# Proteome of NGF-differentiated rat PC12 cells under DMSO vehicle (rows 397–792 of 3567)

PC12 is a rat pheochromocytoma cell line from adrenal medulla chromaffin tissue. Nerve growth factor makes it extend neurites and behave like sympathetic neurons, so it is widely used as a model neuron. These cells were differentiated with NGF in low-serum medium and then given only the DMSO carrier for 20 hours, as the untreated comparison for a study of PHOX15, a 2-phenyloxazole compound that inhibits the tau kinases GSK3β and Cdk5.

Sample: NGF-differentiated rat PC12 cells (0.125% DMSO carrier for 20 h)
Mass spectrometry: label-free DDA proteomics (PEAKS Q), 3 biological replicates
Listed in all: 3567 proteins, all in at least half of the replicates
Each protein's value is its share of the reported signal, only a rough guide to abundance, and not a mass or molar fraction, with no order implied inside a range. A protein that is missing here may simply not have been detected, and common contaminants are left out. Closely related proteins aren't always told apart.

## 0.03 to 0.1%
Aars1, Alanine--tRNA ligase, cytoplasmic
Acaa1a, 3-ketoacyl-CoA thiolase A, peroxisomal
Acaa1b, 3-ketoacyl-CoA thiolase B, peroxisomal
Acadl, Long-chain specific acyl-CoA dehydrogenase, mitochondrial
Acss2, Propionate--CoA ligase
Actr1a, Alpha-centractin
Acyp1, Acylphosphatase
Adh5, Alcohol dehydrogenase class-3
Adk, Adenosine kinase
Ahcy, Adenosylhomocysteinase
Ahsa1, Activator of Hsp90 ATPase activity 1
Aimp1, Aminoacyl tRNA synthetase complex-interacting multifunctional protein 1
Aldh2, Aldehyde dehydrogenase, mitochondrial
Aldh7a1, Alpha-aminoadipic semialdehyde dehydrogenase
Aldoc, Fructose-bisphosphate aldolase C
Anp32a, Acidic leucine-rich nuclear phosphoprotein 32 family member A
Apex1, DNA repair nuclease/redox regulator APEX1
Arcn1, Coatomer subunit delta
Arf1, ADP-ribosylation factor 1
Arf4, ADP-ribosylation factor 4
Arl3, ADP-ribosylation factor-like protein 3
Arpc4, Actin-related protein 2/3 complex subunit 4
Asns, Asparagine synthetase [glutamine-hydrolyzing]
Atic, Bifunctional purine biosynthesis protein ATIC
Atp5f1c, ATP synthase F(1) complex subunit gamma, mitochondrial
Atp5me, ATP synthase F(0) complex subunit e, mitochondrial
Atp5mg, ATP synthase F(0) complex subunit g, mitochondrial
Atp5pb, ATP synthase peripheral stalk subunit b, mitochondrial
Atp5pf, ATP synthase peripheral stalk subunit F6, mitochondrial
Atp6v0a1, V-type proton ATPase 116 kDa subunit a 1
Atp6v0d1, V-type proton ATPase subunit
Atp6v1e1, V-type proton ATPase subunit E 1
Banf1, Barrier-to-autointegration factor
Blmh, Bleomycin hydrolase
Bola2, BolA family member 2
Bsg, Basigin
Btf3, Transcription factor BTF3
Cadm1, Cell adhesion molecule 1
Cand1, Cullin-associated NEDD8-dissociated protein 1
Capns1, Calpain small subunit 1
Caprin1, Caprin-1
Capza1, F-actin-capping protein subunit alpha-1
Cct6b, Chaperonin containing Tcp1, subunit 6B (Zeta 2)
Cd81, CD81 antigen
Cdc37, Hsp90 chaperone protein kinase-targeting subunit
Cdc42, Cell division control protein 42 homolog
Ckap4, Cytoskeleton-associated protein 4
Cltb, Clathrin light chain B
Cndp2, Cytosolic non-specific dipeptidase
Copa, Coatomer subunit alpha
Copb1, Coatomer subunit beta
Copg1, Coatomer subunit gamma-1
Coro1a, Coronin-1A
Cotl1, Coactosin-like protein
Cox6b1, Cytochrome c oxidase subunit
Crmp1, Dihydropyrimidinase-related protein 1
Ctsa, Carboxypeptidase
Cyb5b, Cytochrome b5 type B
Cyb5r3, NADH-cytochrome b5 reductase 3
Dars1, Aspartate--tRNA ligase, cytoplasmic
Dazap1, DAZ associated protein 1, isoform CRA_a
Ddb1, DNA damage-binding protein 1
Ddost, Dolichyl-diphosphooligosaccharide--protein glycosyltransferase 48 kDa subunit
Ddx17, RNA helicase
Ddx3, RNA helicase
Ddx39b, Spliceosome RNA helicase Ddx39b
Ddx3x, RNA helicase
Ddx3y, RNA helicase
Dhx15, RNA helicase
Dhx9, DEAH box protein 9
Dlat, Dihydrolipoyllysine-residue acetyltransferase component of pyruvate dehydrogenase complex, mitochondrial
Dnaja2, DnaJ homolog subfamily A member 2
Dnajb11, DnaJ homolog subfamily B member 11
Dnpep, Aspartyl aminopeptidase
Dpysl5, Dihydropyrimidinase-related protein 5
Dynll2, Dynein light chain 2, cytoplasmic
Eif2s1, Eukaryotic translation initiation factor 2 subunit 1
Eif2s3, Eukaryotic translation initiation factor 2 subunit 3, X-linked
Eif2s3y, Eukaryotic translation initiation factor 2 subunit 3, Y-linked
Eif3a, Eukaryotic translation initiation factor 3 subunit A
Eif3b, Eukaryotic translation initiation factor 3 subunit B
Eif3c, Eukaryotic translation initiation factor 3 subunit C
Eif3g, Eukaryotic translation initiation factor 3 subunit G
Eif3i, Eukaryotic translation initiation factor 3 subunit I
Eif3l, Eukaryotic translation initiation factor 3, subunit 6 interacting protein
Eif3m, Eukaryotic translation initiation factor 3 subunit M
Eif4e, Eukaryotic translation initiation factor 4E
Eif4g1, Eukaryotic translation initiation factor 4 gamma, 1
Eif4h, Eukaryotic translation initiation factor 4H
Eif6, Eukaryotic translation initiation factor 6
Elavl1, ELAV-like protein 1
Elob, Elongin-B
Emb, Embigin
Epb41l3, Erythrocyte membrane protein band 4.1-like 3
Eprs, Glutamyl-tRNA synthetase
Erh, Enhancer of rudimentary homolog
Etf1, Eukaryotic peptide chain release factor subunit 1
Etfa, Electron transfer flavoprotein subunit alpha, mitochondrial
Etfb, Electron transfer flavoprotein subunit beta
Ezr, Ezrin
Fau, Small ribosomal subunit protein eS30
Fbxo2, F-box only protein 2
Fh, Fumarate hydratase, mitochondrial
Fkbp2, Peptidylprolyl isomerase
Flnb, Filamin B
Fundc2, FUN14 domain-containing 2
Fus, FUS RNA-binding protein
G3bp1, G3BP stress granule assembly factor 1
G6pdx, Glucose-6-phosphate 1-dehydrogenase
Galk1, Galactokinase 1
Ganab, Alpha glucosidase 2 alpha neutral subunit (Predicted)
Gart, Trifunctional purine biosynthetic protein adenosine-3
Gdi2, Rab GDP dissociation inhibitor beta
Get3, ATPase Get3
Glo1, Lactoylglutathione lyase
Glod4, Glyoxalase domain-containing protein 4
Glrx3, Glutaredoxin-3
Glud1, Glutamate dehydrogenase 1, mitochondrial
Gnao1, Guanine nucleotide-binding protein G(o) subunit alpha
Gpd1, Glycerol-3-phosphate dehydrogenase [NAD(+)], cytoplasmic
Gsn, Gelsolin
Gstm2, Glutathione S-transferase Mu 2
Hadha, Trifunctional enzyme subunit alpha, mitochondrial
Hadhb, Trifunctional enzyme subunit beta, mitochondrial
Hdgf, Hepatoma-derived growth factor
Hdlbp, Vigilin
Hist2h2be, Histone H2B
Hk2, Hexokinase-2
Hmgcs1, Hydroxymethylglutaryl-CoA synthase, cytoplasmic
Hmgn5, High mobility group nucleosome-binding domain-containing protein 5
Hnrnpf, Heterogeneous nuclear ribonucleoprotein F
Hnrnph1, Heterogeneous nuclear ribonucleoprotein H
Hnrnph2, Heterogeneous nuclear ribonucleoprotein H2
Hnrnpm, Heterogeneous nuclear ribonucleoprotein M
Hsd17b10, 3-hydroxyacyl-CoA dehydrogenase type-2
Hsph1, Heat shock protein 105 kDa
Idh3B, Isocitrate dehydrogenase [NAD] subunit beta, mitochondrial
Impact, Protein IMPACT
Isoc1, Isochorismatase domain-containing protein 1
Itgb1, Integrin beta-1
Itpa, Inosine triphosphate pyrophosphatase
Jpt1, Jupiter microtubule associated homolog 1
Kif1b, 6-phosphogluconate dehydrogenase, decarboxylating
Kpnb1, Importin subunit beta-1
Lamp1, Lysosome-associated membrane glycoprotein 1
Lap3, Cytosol aminopeptidase
Ldlr, Low-density lipoprotein receptor
LOC100364116, 40S ribosomal protein S20
LOC100911516, Coiled-coil-helix-coiled-coil-helix domain-containing protein 2, mitochondrial-like
LOC100912571, Eukaryotic translation initiation factor 4 gamma 1-like
LOC100912618, Ubiquitin-conjugating enzyme E2 variant 1-like
LOC103692570, Dihydropyrimidinase-related protein 5-like
LOC108348197, Calpain small subunit 1-like
LOC500148, 40S ribosomal protein S7
LOC502176, Ab1-331
LOC680700, Ribosomal protein
Manf, Mesencephalic astrocyte-derived neurotrophic factor
Map4, Microtubule-associated protein 4
Mapk1, Mitogen-activated protein kinase 1
Mapre1, Microtubule-associated protein RP/EB family member 1
Mapt, Microtubule-associated protein tau
Mars, Methionine--tRNA ligase, cytoplasmic
Msmo1, Methylsterol monooxygenase 1
Myh10, Myosin-10
Myl9, Myosin regulatory light polypeptide 9
Nans, N-acetylneuraminate synthase
Nap1l4, Nucleosome assembly protein 1-like 4
Nars, Asparagine--tRNA ligase
Naxe, NAD(P)H-hydrate epimerase
Ndufab1, Acyl carrier protein
Necap1, Adaptin ear-binding coat-associated protein 1
Nucb1, Nucleobindin-1
Nup98, Nuclear pore complex protein Nup98-Nup96
Ogdhl, 2-oxoglutarate dehydrogenase-like, mitochondrial
Otub1, Ubiquitin thioesterase OTUB1
Oxct1, Succinyl-CoA:3-ketoacid coenzyme A transferase 1, mitochondrial
Pafah1b1, Platelet-activating factor acetylhydrolase IB subunit alpha
Pafah1b3, Platelet-activating factor acetylhydrolase IB subunit alpha1
Park7, Parkinson disease protein 7 homolog
Pcbp4, Poly(rC)-binding protein 4
Pcmt1, Protein-L-isoaspartate(D-aspartate) O-methyltransferase
Pcna, Proliferating cell nuclear antigen
Pcsk1n, ProSAAS
Pdcd6ip, Programmed cell death 6-interacting protein
Pdhb, Pyruvate dehydrogenase E1 component subunit beta, mitochondrial
Pdia4, Protein disulfide-isomerase A4
Pdia6, Protein disulfide-isomerase A6
Pea15, Astrocytic phosphoprotein PEA-15
Pepd, Xaa-Pro dipeptidase
Pfas, Formylglycinamide ribonucleotide amidotransferase
Pfdn2, Prefoldin subunit 2
Pgls, 6-phosphogluconolactonase
Phb1, Prohibitin 1
Phb2, Prohibitin-2
Plec, Plectin
Ppial4g, Peptidyl-prolyl cis-trans isomerase
Ppp1ca, Serine/threonine-protein phosphatase PP1-alpha catalytic subunit
Ppp2r1a, Protein phosphatase 2 (Formerly 2A), regulatory subunit A (PR 65), alpha isoform, isoform CRA_a
Ppp2r2a, Serine/threonine-protein phosphatase 2A 55 kDa regulatory subunit B alpha isoform
Prdx4, Peroxiredoxin-4
Prpf8, Pre-mRNA processing factor 8, isoform CRA_a
Psap, Prosaposin
Psma1, Proteasome subunit alpha type-1
Psma3, Proteasome subunit alpha type-3
Psma6, Proteasome subunit alpha type-6
Psma7, Proteasome subunit alpha type-7
Psmb1, Proteasome subunit beta type-1
Psmb3, Proteasome subunit beta type-3
Psmb4, Proteasome subunit beta type-4
Psmb9, Proteasome subunit beta type-9
Psmc3, 26S proteasome regulatory subunit 6A
Psmc6, Proteasome 26S subunit, ATPase 6
Psmd13, 26S proteasome non-ATPase regulatory subunit 13
Psmd4, 26S proteasome non-ATPase regulatory subunit 4
Psmd5, 26S proteasome non-ATPase regulatory subunit 5
Psme1, Proteasome activator complex subunit 1
Psme2, Proteasome activator complex subunit 2
Ptges3l1, Prostaglandin E synthase 3-like 1
Pygb, Alpha-1,4 glucan phosphorylase
Rab1b, Ras-related protein Rab-1B
Rab6b, RAB6B, member RAS oncogene family
Rab7a, Ras-related protein Rab-7a
Rangap1, RAN GTPase-activating protein 1
Rars1, Arginine--tRNA ligase, cytoplasmic
Rbm3, RNA-binding protein 3
Reep5, Receptor expression-enhancing protein 5
RGD1560821, Similar to small nuclear ribonucleoparticle-associated protein
RGD1565117, 40S ribosomal protein S26
Rhoa, Transforming protein RhoA
Rpl14, Large ribosomal subunit protein eL14
Rpl22, Large ribosomal subunit protein eL22
Rpl24, Large ribosomal subunit protein eL24
Rpl28, Large ribosomal subunit protein eL28
Rpl30l1, 60S ribosomal protein L30
Rpl31l4, 60S ribosomal protein L31
Rpl35, Large ribosomal subunit protein uL29
Rpl36, Large ribosomal subunit protein eL36
Rpl7, Large ribosomal subunit protein uL30
Rps13, Small ribosomal subunit protein uS15
Rps19, Small ribosomal subunit protein eS19
Rps21, Small ribosomal subunit protein eS21
Rps23, Small ribosomal subunit protein uS12
Rps24, Small ribosomal subunit protein eS24
Rrm1, Ribonucleoside-diphosphate reductase
Ruvbl1, RuvB-like 1
S100a4, Protein S100-A4
Safb, Scaffold attachment factor B1
Sec22b, Vesicle-trafficking protein SEC22b
Septin2, Septin-2
Septin7, Septin-7
Serpinb6a, Serine (Or cysteine) peptidase inhibitor, clade B, member 6a
Sfpq, Splicing factor proline and glutamine-rich
Shmt1, Serine hydroxymethyltransferase
Slc25a1, Tricarboxylate transport protein, mitochondrial
Slc25a20, Mitochondrial carnitine/acylcarnitine carrier protein
Sncb, Beta-synuclein
Snrpd2, Small nuclear ribonucleoprotein Sm D2
Snrpe, Small nuclear ribonucleoprotein E
Snrpn, Small nuclear ribonucleoprotein-associated protein N
Snu13, NHP2-like protein 1
Sod2, Superoxide dismutase [Mn], mitochondrial
Sqstm1, Sequestosome-1
Srsf7, RCG61762, isoform CRA_d
Ssb, Lupus La protein homolog
Ssr4, Translocon-associated protein subunit delta
Stmn1, Stathmin
Sub1, Activated RNA polymerase II transcriptional coactivator p15
Sugt1, Protein SGT1 homolog
Syp, Synaptophysin
Sytl4, Synaptotagmin-like protein 4
Tcp1, T-complex protein 1 subunit alpha
Tecr, Very-long-chain enoyl-CoA reductase
Tes, Testin
Tfrc, Transferrin receptor protein 1
Thop1, Thimet oligopeptidase
Tm9sf4, Transmembrane 9 superfamily member 4
Tmed10, Transmembrane emp24 domain-containing protein 10
Tmed7, Transmembrane emp24 domain-containing protein 7
Tmpo, Lamina-associated polypeptide 2, isoform beta
Tnpo1, Transportin 1
Tpd52, Tumor protein D52
Tpd52l2, Tumor protein D54
Tpp1, Tripeptidyl-peptidase 1
Trim28, Transcription intermediary factor 1-beta
Tuba1c, Tubulin alpha-1C chain
Tubb4a, Tubulin beta chain
Tufm, Elongation factor Tu, mitochondrial
Txndc17, Thioredoxin domain-containing protein 17
Uba1y, Ubiquitin-activating enzyme E1
Ube2m, Ubiquitin-conjugating enzyme E2M
Uchl3, Ubiquitin carboxyl-terminal hydrolase isozyme L3
Ugp2, UTP--glucose-1-phosphate uridylyltransferase
Upf1, UPF1, RNA helicase and ATPase
Uqcrc1, Cytochrome b-c1 complex subunit 1, mitochondrial
Uqcrc2, Cytochrome b-c1 complex subunit 2, mitochondrial
Uqcrfs1, Cytochrome b-c1 complex subunit Rieske, mitochondrial
Vapa, Vesicle-associated membrane protein-associated protein A
Vars1, Valine--tRNA ligase
Vps35, Vacuolar protein sorting-associated protein 35
Wars1, Tryptophan--tRNA ligase, cytoplasmic
Ybx1, Y-box-binding protein 1

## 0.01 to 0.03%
Acot7, Acyl-CoA thioesterase 7, isoform CRA_a
Actc1, Actin, alpha cardiac muscle 1
Aifm1, Apoptosis-inducing factor 1, mitochondrial
Akr1a1, Aldo-keto reductase family 1 member A1
Aldh3a2, Aldehyde dehydrogenase family 3 member A2
Anp32b, Acidic leucine-rich nuclear phosphoprotein 32 family member B
Ap2b1, AP-2 complex subunit beta
Arl1, ADP-ribosylation factor-like protein 1
Arpc3, Actin-related protein 2/3 complex subunit 3
Atp2a2, Sarcoplasmic/endoplasmic reticulum calcium ATPase 2
Atp4a, Potassium-transporting ATPase alpha chain 1
Bcap31, B-cell receptor-associated protein
Bcat2, Branched-chain-amino-acid aminotransferase, mitochondrial
Calu, Calumenin
Camk2d, Calcium/calmodulin-dependent protein kinase type II subunit delta
Capzb, F-actin-capping protein subunit beta
Cast, Calpain inhibitor
Cbr3, Carbonyl reductase [NADPH] 3
Cbx3, Chromobox 3
Cenpv, Centromere protein V
Chmp4bl1, Chromatin-modifying protein 4B-like 1
Cisd1, CDGSH iron-sulfur domain-containing protein 1
Clasp2, CLIP-associating protein 2
Cox7a2, Cytochrome c oxidase subunit 7A2, mitochondrial
Crip2, Cysteine-rich protein 2
Decr2, Nucleoside diphosphate kinase, mitochondrial
Dlk1, Protein delta homolog 1
Dlst, Dihydrolipoyllysine-residue succinyltransferase component of 2-oxoglutarate dehydrogenase complex, mitochondrial
Dynll1, Dynein light chain 1, cytoplasmic
Dynlrb1, Dynein light chain roadblock-type 1
Eci1, Enoyl-CoA delta isomerase 1, mitochondrial
Eif3d, Eukaryotic translation initiation factor 3 subunit D
Eif3h, Eukaryotic translation initiation factor 3 subunit H
Eif4b, Eukaryotic translation initiation factor 4B
Erap1, Endoplasmic reticulum aminopeptidase 1
Fubp1, Far upstream element-binding protein 1
Gclc, Glutamate--cysteine ligase catalytic subunit
Glg1, Golgi apparatus protein 1
Gnb2, Guanine nucleotide-binding protein G(I)/G(S)/G(T) subunit beta-2
H2az1, Histone H2A.Z
Hnrnpdl, Heterogeneous nuclear ribonucleoprotein D-like
Hspa14, Heat shock 70 kDa protein 14
Idh3g, Isocitrate dehydrogenase [NAD] subunit gamma 1, mitochondrial
Kars1, Lysine--tRNA ligase
Khdrbs1, KH domain-containing, RNA-binding, signal transduction-associated protein 1
Khsrp, Far upstream element-binding protein 2
Lars, Leucyl-tRNA synthetase
Lmnb1, Lamin-B1
Lnpep, Leucyl-cystinyl aminopeptidase
LOC100910418, Tissue-type plasminogen activator-like
Lonp1, Lon protease homolog, mitochondrial
Mgst1, Microsomal glutathione S-transferase 1
Mtpn, Myotrophin
Npepps, Aminopeptidase
Nudc, Nuclear migration protein nudC
Ola1, Obg-like ATPase 1
Osgep, tRNA N6-adenosine threonylcarbamoyltransferase
Pdcd5, Programmed cell death 5
Pfdn6, H2-K region expressed gene 2, rat orthologue
Pld3, 5'-3' exonuclease PLD3
Ppp2r2d, Serine/threonine-protein phosphatase 2A 55 kDa regulatory subunit B delta isoform
Prmt8, Protein arginine methyltransferase 8
Prpsap2, Phosphoribosyl pyrophosphate synthase-associated protein 2
Psmb7, Proteasome subunit beta type-7
Psmc4, 26S proteasome regulatory subunit 6B
Psmc5, 26S proteasome regulatory subunit 8
Psmd12, Proteasome (Prosome, macropain) 26S subunit, non-ATPase, 12
Psmd14, 26S proteasome regulatory subunit RPN11
Psmd8, 26S proteasome non-ATPase regulatory subunit 8
Puf60, Poly(U)-binding-splicing factor PUF60
Qars1, Glutamine--tRNA ligase
Rab6a, Ras-related protein Rab-6A
Rbm39, RNA binding motif protein 39
Rnpep, Aminopeptidase B
Rtca, RNA 3'-terminal phosphate cyclase
S100a13, S100 calcium-binding protein A13
Sar1b, Small COPII coat GTPase SAR1B
Scamp1, Secretory carrier-associated membrane protein 1
Scg3, Secretogranin-3
Scg5, Neuroendocrine protein 7B2
Sf3b2, Splicing factor 3b, subunit 2
Sf3b3, Splicing factor 3b, subunit 3
Srprb, Signal recognition particle receptor subunit beta
Ssr1, Signal sequence receptor subunit alpha
Sucla2, Succinate--CoA ligase
Tmx1, Thioredoxin domain containing 1
Tp53i11, Tumor protein p53-inducible protein 11
Trpv2, Transient receptor potential cation channel subfamily V member 2
Tubb2a, Tubulin beta-2A chain
U2af1, RCG60540, isoform CRA_a
Ubxn4, UBX domain-containing protein 4
Vamp2, Vesicle-associated membrane protein 2
Vps29, Vacuolar protein sorting-associated protein 29
Yars1, Tyrosine--tRNA ligase, cytoplasmic
Zwint, Outer kinetochore KNL1 complex subunit ZWINT